**dnaK (Chaperone protein DnaK), Rhizobium favelukesii [H6UER1]**

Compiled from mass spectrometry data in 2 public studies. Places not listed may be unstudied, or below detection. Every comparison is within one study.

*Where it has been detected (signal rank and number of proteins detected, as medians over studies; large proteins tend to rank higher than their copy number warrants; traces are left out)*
- cultured cells  #25 of 3300 (1 study)

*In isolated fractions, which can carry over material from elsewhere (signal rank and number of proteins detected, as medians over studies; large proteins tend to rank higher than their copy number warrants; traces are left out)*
- cultured cells, cytosol  #12 of 1800 (1 study)
- cultured cells, culture medium  #100 of 1000 (1 study)
- cultured cells, membranes  #260 of 2800 (1 study)